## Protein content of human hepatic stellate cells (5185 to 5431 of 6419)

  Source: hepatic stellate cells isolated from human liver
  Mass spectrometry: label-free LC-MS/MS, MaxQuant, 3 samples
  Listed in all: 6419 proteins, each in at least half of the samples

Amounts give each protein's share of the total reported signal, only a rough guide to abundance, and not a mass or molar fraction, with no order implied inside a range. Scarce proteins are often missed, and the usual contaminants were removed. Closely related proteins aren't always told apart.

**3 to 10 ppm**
AATF (Protein AATF) [Q9NY61]; ACAD10 (Acyl-CoA dehydrogenase family member 10) [Q6JQN1]; AMDHD2 (N-acetylglucosamine-6-phosphate deacetylase) [Q9Y303]; AP5B1 (AP-5 complex subunit beta-1) [Q2VPB7]; BOD1L1 (Biorientation of chromosomes in cell division protein 1-like 1) [Q8NFC6]; CEP97 (Centrosomal protein of 97 kDa) [Q8IW35]; CLEC16A (Protein CLEC16A) [Q2KHT3]; CPE (Carboxypeptidase E) [P16870]; DCTPP1 (dCTP pyrophosphatase 1) [Q9H773]; DDI2 (Protein DDI1 homolog 2) [Q5TDH0]; DOCK10 (Dedicator of cytokinesis protein 10) [Q96BY6]; DVL3 (Segment polarity protein dishevelled homolog DVL-3) [Q92997]; ENDOG (Endonuclease G, mitochondrial) [Q14249]; ENO2 (Gamma-enolase) [P09104]; FBXW8 (F-box/WD repeat-containing protein 8) [Q8N3Y1]; FCSK (L-fucose kinase) [Q8N0W3]; GAN (Gigaxonin) [Q9H2C0].
GCSH (Glycine cleavage system H protein, mitochondrial) [P23434]; GGA1 (ADP-ribosylation factor-binding protein GGA1) [Q9UJY5]; GPRC5B (G-protein coupled receptor family C group 5 member B) [Q9NZH0]; GTPBP10 (GTP-binding protein 10) [A4D1E9]; IGFBP2 (Insulin-like growth factor-binding protein 2) [P18065]; KCNMA1 (Calcium-activated potassium channel subunit alpha-1) [Q12791]; LZTR1 (Leucine-zipper-like transcriptional regulator 1) [Q8N653]; LZTS2 (Leucine zipper putative tumor suppressor 2) [Q9BRK4]; NDUFS6 (NADH dehydrogenase [ubiquinone] iron-sulfur protein 6, mitochondrial) [O75380]; NEPRO (Nucleolus and neural progenitor protein) [Q6NW34]; NGLY1 (Peptide-N(4)-(N-acetyl-beta-glucosaminyl)asparagine amidase) [Q96IV0]; PDK1 ([Pyruvate dehydrogenase (acetyl-transferring)] kinase isozyme 1, mitochondrial) [Q15118]; POF1B (Protein POF1B) [Q8WVV4]; PROS1 (Vitamin K-dependent protein S) [P07225]; RAB33B (Ras-related protein Rab-33B) [Q9H082]; RBBP6 (E3 ubiquitin-protein ligase RBBP6) [Q7Z6E9]; RIPK2 (Receptor-interacting serine/threonine-protein kinase 2) [O43353].
SEC61A2 (Protein transport protein Sec61 subunit alpha isoform 2) [Q9H9S3]; SGMS1 (Phosphatidylcholine:ceramide cholinephosphotransferase 1) [Q86VZ5]; SLC39A6 (Zinc transporter ZIP6) [Q13433]; SNX14 (Sorting nexin-14) [Q9Y5W7]; TCEAL4 (Transcription elongation factor A protein-like 4) [Q96EI5]; TNFAIP8L3 (Tumor necrosis factor alpha-induced protein 8-like protein 3) [Q5GJ75]; TTC28 (Tetratricopeptide repeat protein 28) [Q96AY4]; USP34 (Ubiquitin carboxyl-terminal hydrolase 34) [Q70CQ2]; WWP2 (NEDD4-like E3 ubiquitin-protein ligase WWP2) [O00308]; YIPF1 (Protein YIPF1) [Q9Y548]; ZC2HC1A (Zinc finger C2HC domain-containing protein 1A) [Q96GY0].

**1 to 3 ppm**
AGPAT5 (1-acyl-sn-glycerol-3-phosphate acyltransferase epsilon) [Q9NUQ2]; APBB2 (Amyloid beta precursor protein binding family B member 2) [Q92870]; APIP (Methylthioribulose-1-phosphate dehydratase) [Q96GX9]; APTX (Aprataxin) [Q7Z2E3]; ARID1B (AT-rich interactive domain-containing protein 1B) [Q8NFD5]; ATG101 (Autophagy-related protein 101) [Q9BSB4]; ATG2B (Autophagy-related protein 2 homolog B) [Q96BY7]; AVL9 (Late secretory pathway protein AVL9 homolog) [Q8NBF6]; BACE2 (Beta-secretase 2) [Q9Y5Z0].
BAD (Bcl2-associated agonist of cell death) [Q92934]; BCL2L1 (Bcl-2-like protein 1) [Q07817]; BLTP1 (Bridge-like lipid transfer protein family member 1) [Q2LD37]; BMPER (BMP-binding endothelial regulator protein) [Q8N8U9]; BPTF (Nucleosome-remodeling factor subunit BPTF) [Q12830]; BTD (Biotinidase) [P43251]; C17orf75 (Protein Njmu-R1) [Q9HAS0]; C8orf33 (UPF0488 protein C8orf33) [Q9H7E9]; CASP1 (Caspase-1) [P29466].
CCDC43 (Coiled-coil domain-containing protein 43) [Q96MW1]; CDK12 (Cyclin-dependent kinase 12) [Q9NYV4]; CHUK (Inhibitor of nuclear factor kappa-B kinase subunit alpha) [O15111]; CLN5 (Bis(monoacylglycero)phosphate synthase CLN5) [O75503]; CMTR1 (Cap-specific mRNA (nucleoside-2'-O-)-methyltransferase 1) [Q8N1G2]; CNOT11 (CCR4-NOT transcription complex subunit 11) [Q9UKZ1]; COQ10B (Coenzyme Q-binding protein COQ10 homolog B, mitochondrial) [Q9H8M1]; CRISPLD2 (Cysteine-rich secretory protein LCCL domain-containing 2) [Q9H0B8]; CRTC1 (CREB-regulated transcription coactivator 1) [Q6UUV9].
CTBS (Di-N-acetylchitobiase) [Q01459]; CTCF (Transcriptional repressor CTCF) [P49711]; CYLD (Ubiquitin carboxyl-terminal hydrolase CYLD) [Q9NQC7]; CYTH3 (Cytohesin-3) [O43739]; DCLK2 (Serine/threonine-protein kinase DCLK2) [Q8N568]; DHDDS (Dehydrodolichyl diphosphate synthase complex subunit DHDDS) [Q86SQ9]; DKK3 (Dickkopf-related protein 3) [Q9UBP4]; DLG5 (Disks large homolog 5) [Q8TDM6]; DMAP1 (DNA methyltransferase 1-associated protein 1) [Q9NPF5].
DNAJB14 (DnaJ homolog subfamily B member 14) [Q8TBM8]; EBPL (Emopamil-binding protein-like) [Q9BY08]; EED (Polycomb protein EED) [O75530]; EEF1A2 (Elongation factor 1-alpha 2) [Q05639]; EGFL7 (Epidermal growth factor-like protein 7) [Q9UHF1]; EHMT1 (Histone-lysine N-methyltransferase EHMT1) [Q9H9B1]; EIF4EBP1 (Eukaryotic translation initiation factor 4E-binding protein 1) [Q13541]; ELOA (Elongin-A) [Q14241]; ERCC5 (DNA excision repair protein ERCC-5) [P28715].
EXTL2 (Exostosin-like 2) [Q9UBQ6]; FAM234B (Protein FAM234B) [A2RU67]; FARS2 (Phenylalanine--tRNA ligase, mitochondrial) [O95363]; FIBP (Acidic fibroblast growth factor intracellular-binding protein) [O43427]; FOXK2 (Forkhead box protein K2) [Q01167]; GALNT15 (Polypeptide N-acetylgalactosaminyltransferase 15) [Q8N3T1]; GDAP1 (Ganglioside-induced differentiation-associated protein 1) [Q8TB36]; GEMIN8 (Gem-associated protein 8) [Q9NWZ8]; GLS2 (Glutaminase liver isoform, mitochondrial) [Q9UI32].
GNA12 (Guanine nucleotide-binding protein subunit alpha-12) [Q03113]; GNPTG (N-acetylglucosamine-1-phosphotransferase subunit gamma) [Q9UJJ9]; GPC4 (Glypican-4) [O75487]; GPN1 (GPN-loop GTPase 1) [Q9HCN4]; GRB10 (Growth factor receptor-bound protein 10) [Q13322]; GSTT1 (Glutathione S-transferase theta-1) [P30711]; GTPBP2 (GTP-binding protein 2) [Q9BX10]; HEBP2 (Heme-binding protein 2) [Q9Y5Z4]; HIKESHI (Protein Hikeshi) [Q53FT3].
HIP1 (Huntingtin-interacting protein 1) [O00291]; HLA-E (HLA class I histocompatibility antigen, alpha chain E) [P13747]; HMGB3 (High mobility group protein B3) [O15347]; HPS3 (BLOC-2 complex member HPS3) [Q969F9]; HSPA12B (Heat shock 70 kDa protein 12B) [Q96MM6]; HSPB2 (Heat shock protein beta-2) [Q16082]; HSPB7 (Heat shock protein beta-7) [Q9UBY9]; IFNGR1 (Interferon gamma receptor 1) [P15260]; IGSF8 (Immunoglobulin superfamily member 8) [Q969P0].
IL33 (Interleukin-33) [O95760]; INTS14 (Integrator complex subunit 14) [Q96SY0]; JPT2 (Jupiter microtubule associated homolog 2) [Q9H910]; JUN (Transcription factor Jun) [P05412]; KDM2A (Lysine-specific demethylase 2A) [Q9Y2K7]; KIAA0930 (Uncharacterized protein KIAA0930) [Q6ICG6]; L2HGDH (L-2-hydroxyglutarate dehydrogenase, mitochondrial) [Q9H9P8]; LIMD1 (LIM domain-containing protein 1) [Q9UGP4]; LYPLA2 (Acyl-protein thioesterase 2) [O95372].
MAD2L1 (Mitotic spindle assembly checkpoint protein MAD2A) [Q13257]; MAP3K20 (Mitogen-activated protein kinase kinase kinase 20) [Q9NYL2]; MAPKAP1 (Target of rapamycin complex 2 subunit MAPKAP1) [Q9BPZ7]; MB21D2 (Nucleotidyltransferase MB21D2) [Q8IYB1]; MCRIP1 (Mapk-regulated corepressor-interacting protein 1) [C9JLW8]; MED1 (Mediator of RNA polymerase II transcription subunit 1) [Q15648]; METTL15 (12S rRNA N(4)-cytidine methyltransferase METTL15) [A6NJ78]; MGMT (Methylated-DNA--protein-cysteine methyltransferase) [P16455]; MLX (Max-like protein X) [Q9UH92].
MOB2 (MOB kinase activator 2) [Q70IA6]; MORF4L2 (Mortality factor 4-like protein 2) [Q15014]; MRGPRF (Mas-related G-protein coupled receptor member F) [Q96AM1]; MRM3 (rRNA methyltransferase 3, mitochondrial) [Q9HC36]; MRPL24 (Large ribosomal subunit protein uL24m) [Q96A35]; MTA3 (Metastasis-associated protein MTA3) [Q9BTC8]; MTMR12 (Myotubularin-related protein 12) [Q9C0I1]; MTMR2 (Phosphatidylinositol-3,5-bisphosphate 3-phosphatase MTMR2) [Q13614]; NAV3 (Neuron navigator 3) [Q8IVL0].
NBR1 (Next to BRCA1 gene 1 protein) [Q14596]; NCAM1 (Neural cell adhesion molecule 1) [P13591]; NCOA4 (Nuclear receptor coactivator 4) [Q13772]; NDUFAF5 (Arginine-hydroxylase NDUFAF5, mitochondrial) [Q5TEU4]; NFXL1 (NF-X1-type zinc finger protein NFXL1) [Q6ZNB6]; NHLRC3 (NHL repeat-containing protein 3) [Q5JS37]; NME7 (Nucleoside diphosphate kinase homolog 7) [Q9Y5B8]; NOM1 (Nucleolar MIF4G domain-containing protein 1) [Q5C9Z4]; NOTCH1 (Neurogenic locus notch homolog protein 1) [P46531].
NUBP1 (Cytosolic Fe-S cluster assembly factor NUBP1) [P53384]; NUDT4 (Diphosphoinositol polyphosphate phosphohydrolase 2) [Q9NZJ9]; NUP43 (Nucleoporin Nup43) [Q8NFH3]; PAK4 (Serine/threonine-protein kinase PAK 4) [O96013]; PALS1 (Protein PALS1) [Q8N3R9]; PARG (Poly(ADP-ribose) glycohydrolase) [Q86W56]; PFKFB2 (6-phosphofructo-2-kinase/fructose-2,6-bisphosphatase 2) [O60825]; PFKFB4 (6-phosphofructo-2-kinase/fructose-2,6-bisphosphatase 4) [Q16877]; PGAP1 (GPI inositol-deacylase) [Q75T13].
PHF23 (PHD finger protein 23) [Q9BUL5]; PHF6 (PHD finger protein 6) [Q8IWS0]; PHLDA2 (Pleckstrin homology-like domain family A member 2) [Q53GA4]; PI4KB (Phosphatidylinositol 4-kinase beta) [Q9UBF8]; PIK3CA (Phosphatidylinositol 4,5-bisphosphate 3-kinase catalytic subunit alpha isoform) [P42336]; PLCD3 (1-phosphatidylinositol 4,5-bisphosphate phosphodiesterase delta-3) [Q8N3E9]; PLD2 (Phospholipase D2) [O14939]; PNKP (Bifunctional polynucleotide phosphatase/kinase) [Q96T60]; POLD2 (DNA polymerase delta subunit 2) [P49005].
POP4 (Ribonuclease P protein subunit p29) [O95707]; PPP1R12B (Protein phosphatase 1 regulatory subunit 12B) [O60237]; PPT2 (Lysosomal thioesterase PPT2) [Q9UMR5]; PSME3IP1 (PSME3-interacting protein) [Q9GZU8]; PTPRJ (Receptor-type tyrosine-protein phosphatase eta) [Q12913]; PXMP4 (Peroxisomal membrane protein 4) [Q9Y6I8]; PYGM (Glycogen phosphorylase, muscle form) [P11217]; QNG1 (Queuosine 5'-phosphate N-glycosylase/hydrolase) [Q5T6V5]; RASA4/RASA4B (Ras GTPase-activating protein 4) [O43374].
RBM19 (Probable RNA-binding protein 19) [Q9Y4C8]; RIC1 (Guanine nucleotide exchange factor subunit RIC1) [Q4ADV7]; RPA3 (Replication protein A 14 kDa subunit) [P35244]; RSPRY1 (RING finger and SPRY domain-containing protein 1) [Q96DX4]; RUFY3 (Protein RUFY3) [Q7L099]; SACS (Sacsin) [Q9NZJ4]; SCRN2 (Secernin-2) [Q96FV2]; SEPTIN5 (Septin-5) [Q99719]; SERAC1 (Protein SERAC1) [Q96JX3].
SERINC5 (Serine incorporator 5) [Q86VE9]; SFSWAP (Splicing factor, suppressor of white-apricot homolog) [Q12872]; SH3BP1 (SH3 domain-binding protein 1) [Q9Y3L3]; SIPA1 (Signal-induced proliferation-associated protein 1) [Q96FS4]; SLC11A1 (Natural resistance-associated macrophage protein 1) [P49279]; SLC1A1 (Excitatory amino acid transporter 3) [P43005]; SLC25A25 (Mitochondrial adenyl nucleotide antiporter SLC25A25) [Q6KCM7]; SLC25A29 (Mitochondrial basic amino acids transporter) [Q8N8R3]; SLC2A8 (Solute carrier family 2, facilitated glucose transporter member 8) [Q9NY64].
SLC39A10 (Zinc transporter ZIP10) [Q9ULF5]; SLC5A6 (Sodium-dependent multivitamin transporter) [Q9Y289]; SLFN11 (Schlafen family member 11) [Q7Z7L1]; SMN1 (Survival motor neuron protein) [Q16637]; SMYD3 (Histone-lysine N-methyltransferase SMYD3) [Q9H7B4]; SNIP1 (Smad nuclear-interacting protein 1) [Q8TAD8]; SNX11 (Sorting nexin-11) [Q9Y5W9]; SNX15 (Sorting nexin-15) [Q9NRS6]; SOWAHC (Ankyrin repeat domain-containing protein SOWAHC) [Q53LP3].
SRBD1 (S1 RNA-binding domain-containing protein 1) [Q8N5C6]; SRCAP (Helicase SRCAP) [Q6ZRS2]; SRGN (Serglycin) [P10124]; SS18 (Protein SSXT) [Q15532]; STARD3 (StAR-related lipid transfer protein 3) [Q14849]; TBPL1 (TATA box-binding protein-like 1) [P62380]; TEFM (Transcription elongation factor, mitochondrial) [Q96QE5]; THYN1 (Thymocyte nuclear protein 1) [Q9P016]; TIA1 (Cytotoxic granule associated RNA binding protein TIA1) [P31483].
TMEM101 (Transmembrane protein 101) [Q96IK0]; TMEM138 (Transmembrane protein 138) [Q9NPI0]; TMEM219 (Insulin-like growth factor-binding protein 3 receptor) [Q86XT9]; TMEM51 (Transmembrane protein 51) [Q9NW97]; TP53RK (EKC/KEOPS complex subunit TP53RK) [Q96S44]; TRIM38 (E3 ubiquitin-protein ligase TRIM38) [O00635]; TRIM41 (E3 ubiquitin-protein ligase TRIM41) [Q8WV44]; TRMT61B (tRNA (adenine(58)-N(1))-methyltransferase, mitochondrial) [Q9BVS5]; TSC1 (Hamartin) [Q92574].
TSPAN14 (Tetraspanin-14) [Q8NG11]; TSPYL1 (Testis-specific Y-encoded-like protein 1) [Q9H0U9]; TSPYL5 (Testis-specific Y-encoded-like protein 5) [Q86VY4]; TTC19 (Tetratricopeptide repeat protein 19, mitochondrial) [Q6DKK2]; TTC39C (Tetratricopeptide repeat protein 39C) [Q8N584]; TXNIP (Thioredoxin-interacting protein) [Q9H3M7]; UBE2R2 (Ubiquitin-conjugating enzyme E2 R2) [Q712K3]; UPRT (Uracil phosphoribosyltransferase homolog) [Q96BW1]; URI1 (Unconventional prefoldin RPB5 interactor 1) [O94763].
VAMP2 (Vesicle-associated membrane protein 2) [P63027]; VANGL1 (Vang-like protein 1) [Q8TAA9]; VAV2 (Guanine nucleotide exchange factor VAV2) [P52735]; WARS2 (Tryptophan--tRNA ligase, mitochondrial) [Q9UGM6]; WASHC2C (WASH complex subunit 2C) [Q9Y4E1]; WDR70 (WD repeat-containing protein 70) [Q9NW82]; ZBTB20 (Zinc finger and BTB domain-containing protein 20) [Q9HC78]; ZDHHC14 (Palmitoyltransferase ZDHHC14) [Q8IZN3]; ZDHHC3 (Palmitoyltransferase ZDHHC3) [Q9NYG2].
ZFP36L1 (mRNA decay activator protein ZFP36L1) [Q07352]; ZMYM4 (Zinc finger MYM-type protein 4) [Q5VZL5]; ZNF384 (Zinc finger protein 384) [Q8TF68]; ZNRD2 (Protein ZNRD2) [O60232].